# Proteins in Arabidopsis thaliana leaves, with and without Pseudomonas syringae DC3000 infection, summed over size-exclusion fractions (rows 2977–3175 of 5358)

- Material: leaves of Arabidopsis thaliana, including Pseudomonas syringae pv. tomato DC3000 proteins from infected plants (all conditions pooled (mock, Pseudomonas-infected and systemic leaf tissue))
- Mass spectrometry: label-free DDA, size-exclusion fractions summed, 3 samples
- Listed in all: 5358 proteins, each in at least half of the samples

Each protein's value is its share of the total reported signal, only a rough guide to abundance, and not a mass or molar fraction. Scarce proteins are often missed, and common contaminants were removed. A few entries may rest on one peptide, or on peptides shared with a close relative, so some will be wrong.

B''ALPHA (Serine/threonine protein phosphatase 2A regulatory subunit B''alpha): 9.7 ppm; RH3 (DEAD-box ATP-dependent RNA helicase 3, chloroplastic): 9.6 ppm; PER37 (Peroxidase 37): 9.6 ppm; SCPL25 (Serine carboxypeptidase-like 25): 9.6 ppm; PSPTO_0351 (Oxidoreductase, aldo/keto reductase family) from Pseudomonas syringae: 9.6 ppm; At2g29320 (Tropinone reductase homolog At2g29320): 9.6 ppm; RGTB1 (Geranylgeranyl transferase type-2 subunit beta 1): 9.6 ppm; At5g25754 (Eukaryotic translation initiation factor 3 subunit L): 9.5 ppm; BAG4 (BAG family molecular chaperone regulator 4): 9.5 ppm; At1g03900 (Uncharacterized protein At1g03900): 9.5 ppm; NRPB3 (DNA-directed RNA polymerases II, IV and V subunit 3): 9.5 ppm; At5g67290 (FAD-dependent oxidoreductase family protein): 9.5 ppm; fadA (3-ketoacyl-CoA thiolase) from Pseudomonas syringae: 9.5 ppm; HCF244 (Protein HIGH CHLOROPHYLL FLUORESCENCE PHENOTYPE 244, chloroplastic): 9.5 ppm; cysK (Cysteine synthase) from Pseudomonas syringae: 9.5 ppm; At1g33290 (At1g33290): 9.5 ppm; TPK1 (Thiamine pyrophosphokinase 1): 9.5 ppm; GRXS14 (Monothiol glutaredoxin-S14, chloroplastic): 9.5 ppm; At5g27670 (Probable histone H2A.5): 9.5 ppm; At2g39670 (At2g39670/F17A14.4): 9.5 ppm; At1g33610 (Leucine-rich repeat (LRR) family protein): 9.4 ppm; ATHB-1 (Uncharacterized protein At2g34510): 9.4 ppm; AGO1 (Protein argonaute 1): 9.4 ppm; At3g63000 (NPL4-like protein 1): 9.4 ppm; At1g30070 (Calcyclin-binding protein): 9.4 ppm; secA (Protein translocase subunit SecA) from Pseudomonas syringae: 9.4 ppm.
LSG1-1 (GTPase LSG1-1): 9.3 ppm; CPK9 (Calcium-dependent protein kinase 9): 9.3 ppm; mmsA-2 (methylmalonate-semialdehyde dehydrogenase (CoA acylating)) from Pseudomonas syringae: 9.3 ppm; At5g56900 (Zinc finger CCCH domain-containing protein 64): 9.3 ppm; infC (Translation initiation factor IF-3) from Pseudomonas syringae: 9.3 ppm; SCPL48 (Serine carboxypeptidase-like 48): 9.3 ppm; At1g06640 (1-aminocyclopropane-1-carboxylate oxidase homolog 2): 9.2 ppm; saxB (Isothiocyanate resistance protein SaxB isochorismatase family) from Pseudomonas syringae: 9.2 ppm; At5g20160 (AT5g20160/F5O24_50): 9.2 ppm; PCO3 (Plant cysteine oxidase 3): 9.2 ppm; AAO3 (Abscisic-aldehyde oxidase): 9.2 ppm; SKD1 (Protein SUPPRESSOR OF K(+) TRANSPORT GROWTH DEFECT 1): 9.2 ppm; PDE338 (Protein PIGMENT DEFECTIVE 338, chloroplastic): 9.2 ppm; SEN1 (Rhodanese/Cell cycle control phosphatase superfamily protein): 9.2 ppm; RPL18AC (Large ribosomal subunit protein eL20x): 9.2 ppm; CRWN1 (Protein CROWDED NUCLEI 1): 9.2 ppm; NOT11 (CCR4-NOT transcription complex subunit 11): 9.2 ppm; F10L8.3 (At1g53120): 9.1 ppm; ISTL1 (F23M19.10): 9.1 ppm; At5g42100 (Glucan endo-1,3-beta-glucosidase 10): 9.1 ppm; SCPL20 (Serine carboxypeptidase-like 20): 9.1 ppm; ASB1 (Anthranilate synthase beta subunit 1, chloroplastic): 9.1 ppm; At2g15220 (At2g15220/F15A23.4): 9.1 ppm; RPL27B (Large ribosomal subunit protein eL27y): 9.1 ppm; At2g34160 (Uncharacterized protein At2g34160): 9.1 ppm; At1g25230 (acid phosphatase): 9.1 ppm.
At1g24050 (At1g24050/T23E23_11): 9.1 ppm; trpC (Indole-3-glycerol phosphate synthase) from Pseudomonas syringae: 9.1 ppm; MCK7.7 (Calcineurin-like metallo-phosphoesterase superfamily protein): 9.1 ppm; CAR8 (Protein C2-DOMAIN ABA-RELATED 8): 9.1 ppm; PIMT1 (Protein-L-isoaspartate O-methyltransferase 1): 9 ppm; ACH2 (Acyl-CoA hydrolase 2): 9 ppm; FES1A (Fes1A): 9 ppm; At3g62010 (Metal ion-binding protein): 9 ppm; MAG2 (RINT1-like protein MAG2): 9 ppm; GCD3 (Non-lysosomal glucosylceramidase): 9 ppm; At5g46580 (Pentatricopeptide repeat-containing protein At5g46580, chloroplastic): 9 ppm; purL (Phosphoribosylformylglycinamidine synthase) from Pseudomonas syringae: 9 ppm; ATG18A (Transducin/WD40 repeat-like superfamily protein): 9 ppm; PIP1.4 (Probable aquaporin PIP1-4): 9 ppm; CSN2 (COP9 signalosome complex subunit 2): 8.9 ppm; AMC4 (Metacaspase-4): 8.9 ppm; DHFS (Dihydrofolate synthetase): 8.9 ppm; At3g15180 (ARM repeat superfamily protein): 8.9 ppm; At5g07090 (40S ribosomal protein S4): 8.9 ppm; cfa6 (Coronafacic acid polyketide synthase I) from Pseudomonas syringae: 8.9 ppm; PMI2 (Protein PLASTID MOVEMENT IMPAIRED 2): 8.9 ppm; UGT72B3 (UDP-glycosyltransferase 72B3): 8.9 ppm; PSPTO_4581 (Peptidyl-prolyl cis-trans isomerase) from Pseudomonas syringae: 8.9 ppm; GASA14 (Gibberellin-regulated protein 14): 8.9 ppm; IQD29 (Protein IQ-DOMAIN 29): 8.9 ppm; UBC2 (Ubiquitin-conjugating enzyme E2 2): 8.8 ppm.
AUXILIN-LIKE2 (Chaperone DnaJ-domain superfamily protein): 8.8 ppm; aceA (Isocitrate lyase) from Pseudomonas syringae: 8.8 ppm; SCPL51 (Serine carboxypeptidase-like 51): 8.8 ppm; APL3 (Glucose-1-phosphate adenylyltransferase large subunit 3, chloroplastic): 8.8 ppm; At3g13160 (Small ribosomal subunit protein mS79 (rPPR3b)): 8.7 ppm; At1g18440 (Peptidyl-tRNA hydrolase, chloroplastic): 8.7 ppm; VPS11 (Vacuolar protein-sorting-associated protein 11 homolog): 8.7 ppm; AIG2LC (AIG2-like protein C): 8.7 ppm; AGD6 (Probable ADP-ribosylation factor GTPase-activating protein AGD6): 8.7 ppm; SCPL24 (Serine carboxypeptidase 24): 8.7 ppm; At5g27410 (Branched-chain-amino-acid aminotransferase-like protein 2): 8.7 ppm; DAPB2 (4-hydroxy-tetrahydrodipicolinate reductase 2, chloroplastic): 8.7 ppm; SBT1.3 (Subtilisin-like protease SBT1.3): 8.7 ppm; AR401 (Protein-lysine N-methyltransferase At1g66680): 8.7 ppm; MES16 (pFDCC methylesterase MES16): 8.7 ppm; RPL17A (Large ribosomal subunit protein uL22z): 8.7 ppm; At5g63440 (UPF0235 protein At5g63440): 8.7 ppm; SMEK1 (Binding protein): 8.6 ppm; purM (Phosphoribosylformylglycinamidine cyclo-ligase) from Pseudomonas syringae: 8.6 ppm; PDCD5 (At1g29850/F1N18_19): 8.6 ppm; NOT10 (AT5g35440/MOK9_2): 8.6 ppm; RPS15AD (Small ribosomal subunit protein uS8x): 8.6 ppm; PSPTO_2707 (Mannitol ABC transporter, periplasmic mannitol-binding protein) from Pseudomonas syringae: 8.6 ppm; At2g42470 (MATH domain and coiled-coil domain-containing protein At2g42470): 8.6 ppm; At1g53070 (Lectin-like protein At1g53070): 8.6 ppm; At2g01220 (Nucleotidylyl transferase superfamily protein): 8.6 ppm.
At1g08880 (Probable histone H2AXa): 8.6 ppm; At4g14100 (Uncharacterized protein At4g14100): 8.6 ppm; FMOGS-OX5 (Flavin-containing monooxygenase FMO GS-OX5): 8.6 ppm; ARD1 (Acireductone dioxygenase 1): 8.6 ppm; NUP1 (Nuclear pore complex protein NUP1): 8.6 ppm; TIC22 (Protein TIC 22, chloroplastic): 8.5 ppm; LLR1 (Di-glucose binding protein with Leucine-rich repeat domain-containing protein): 8.5 ppm; IREG1 (Solute carrier family 40 member): 8.5 ppm; EULS3 (Ricin B-like lectin EULS3): 8.5 ppm; algB (Alginate biosynthesis transcriptional regulatory protein AlgB) from Pseudomonas syringae: 8.5 ppm; ASN3 (Asparagine synthetase [glutamine-hydrolyzing]): 8.5 ppm; At4g24780 (Probable pectate lyase 18): 8.5 ppm; At2g25730 (Zinc finger FYVE domain protein): 8.5 ppm; F24D7.19 (At1g63610): 8.4 ppm; RZ1C (Glycine-rich RNA-binding protein RZ1C): 8.4 ppm; pgk (Phosphoglycerate kinase) from Pseudomonas syringae: 8.4 ppm; ELT5 (Esterase/lipase/thioesterase family protein): 8.4 ppm; purT (Formate-dependent phosphoribosylglycinamide formyltransferase) from Pseudomonas syringae: 8.4 ppm; PAP10 (Probable plastid-lipid-associated protein 10, chloroplastic): 8.4 ppm; At4g31790 (Probable diphthine methyl ester synthase): 8.4 ppm; MGH6.2 (Ribosomal protein S5/Elongation factor G/III/V family protein): 8.4 ppm; At2g26730 (Probable inactive receptor kinase At2g26730): 8.4 ppm; At1g60070 (AP-1 complex subunit gamma-2): 8.4 ppm; UBC7 (Ubiquitin-conjugating enzyme E2 7): 8.4 ppm; PSPTO_2609 (Copper chaperone PCu(A)C) from Pseudomonas syringae: 8.4 ppm; At2g23120 (Expressed protein): 8.4 ppm.
At5g11680 (Classical AGP protein): 8.4 ppm; MTG10.17 (ATP-dependent Clp protease ATP-binding subunit): 8.3 ppm; At1g26160 (5'-deoxynucleotidase): 8.3 ppm; CRA1 (12S seed storage protein CRA1): 8.3 ppm; CHUP1 (Hydroxyproline-rich glycoprotein family protein): 8.3 ppm; At5g50840 (Alpha-taxilin-like protein): 8.3 ppm; At2g17320 (AT2G17320 protein): 8.3 ppm; ALY3 (THO complex subunit 4C): 8.3 ppm; ATGLSA2 (Cell division related protein-like): 8.3 ppm; NEDD1 (Protein NEDD1): 8.3 ppm; CSN6A (COP9 signalosome complex subunit 6a): 8.3 ppm; XERO2 (Dehydrin Xero 2): 8.2 ppm; GDPD5 (Glycerophosphodiester phosphodiesterase GDPD5): 8.2 ppm; At4g22485 (Bifunctional inhibitor/lipid-transfer protein/seed storage 2S albumin superfamily protein): 8.2 ppm; At2g38580 (Mitochondrial ATP synthase D chain-related protein): 8.2 ppm; GSTU3 (Glutathione S-transferase U3): 8.2 ppm; NIC1 (Nicotinamidase 1): 8.2 ppm; TIF3F1 (Eukaryotic translation initiation factor 3 subunit F): 8.2 ppm; XI-2 (Myosin-6): 8.2 ppm; At4g22670 (FAM10 family protein At4g22670): 8.2 ppm; COR15B (Protein COLD-REGULATED 15B, chloroplastic): 8.2 ppm; At2g32500 (At2g32500): 8.2 ppm; LA1 (La protein 1): 8.1 ppm; argD1 (Acetylornithine aminotransferase 1) from Pseudomonas syringae: 8.1 ppm; U2A' (U2 small nuclear ribonucleoprotein A'): 8.1 ppm; STY8 (Serine/threonine-protein kinase STY8): 8.1 ppm.
MJI6.21 (Cofactor-independent phosphoglycerate mutase): 8.1 ppm; At5g52580 (TBC1 domain family member 15): 8.1 ppm; RRP5 (rRNA biogenesis protein RRP5): 8.1 ppm; sbp (Sulfate-binding protein) from Pseudomonas syringae: 8.1 ppm; UBA2C (UBP1-associated protein 2C): 8.1 ppm; MJB21.9 (glucan endo-1,3-beta-D-glucosidase): 8 ppm; MAF19.16 (At5g61220): 8 ppm; At1g71350 (Eukaryotic translation initiation factor SUI1 family protein): 8 ppm; SIRB (Sirohydrochlorin ferrochelatase B): 8 ppm; P3B (60S acidic ribosomal protein family): 8 ppm; At1g79260 (Peroxynitrite isomerase Rv2717c): 8 ppm; adk (Adenylate kinase) from Pseudomonas syringae: 8 ppm; BIG (Auxin transport protein BIG): 8 ppm; PSPTO_1698 (DUF3108 domain-containing protein) from Pseudomonas syringae: 8 ppm; At2g27890 (At2g27890): 8 ppm; FKBP20-1 (Peptidyl-prolyl cis-trans isomerase FKBP20-1): 8 ppm; At1g58280 (Phosphoglycerate mutase family protein): 8 ppm; At3g60810 (DUF1499 family protein): 8 ppm; PRA1B2 (PRA1 family protein B2): 8 ppm; ALY2 (THO complex subunit 4B): 8 ppm; iscS (Cysteine desulfurase IscS) from Pseudomonas syringae: 7.9 ppm; BOB1 (Protein BOBBER 1): 7.9 ppm; MPPalpha1 (Probable mitochondrial-processing peptidase subunit alpha-1, mitochondrial): 7.9 ppm; CS26 (S-sulfo-L-cysteine synthase (O-acetyl-L-serine-dependent), chloroplastic): 7.9 ppm; NOL (Chlorophyll(ide) b reductase NOL, chloroplastic): 7.9 ppm; At1g66070 (Eukaryotic translation initiation factor 3 subunit J): 7.9 ppm.
YBEY (Endoribonuclease YBEY, chloroplastic): 7.9 ppm; valS (Valine--tRNA ligase) from Pseudomonas syringae: 7.9 ppm; tyrS (Tyrosine--tRNA ligase) from Pseudomonas syringae: 7.9 ppm; PSPTO_3229 (Filamentous hemagglutinin, intein-containing, putative) from Pseudomonas syringae: 7.9 ppm; CLPX1 (CLP protease regulatory subunit CLPX1, mitochondrial): 7.9 ppm; At2g30710 (Expressed protein): 7.9 ppm; MMI9.18 (Plant invertase/pectin methylesterase inhibitor superfamily protein): 7.8 ppm; SAL3 (Probable 3'(2'),5'-bisphosphate nucleotidase 3): 7.8 ppm; At3g58180 (Deoxyhypusine hydroxylase): 7.8 ppm; CYS5 (Cysteine proteinase inhibitor 5): 7.8 ppm; rpsO (Small ribosomal subunit protein uS15) from Pseudomonas syringae: 7.8 ppm; CYTB5-E (Cytochrome b5 isoform E): 7.8 ppm; MRF2 (MA3 DOMAIN-CONTAINING TRANSLATION REGULATORY FACTOR 2): 7.8 ppm; At4g13730 (Ypt/Rab-GAP domain of gyp1p superfamily protein): 7.8 ppm; At5g53045 (At5g53043): 7.8 ppm; ECT2 (YTH domain-containing family protein): 7.8 ppm; NBP35 (Cytosolic Fe-S cluster assembly factor NBP35): 7.8 ppm.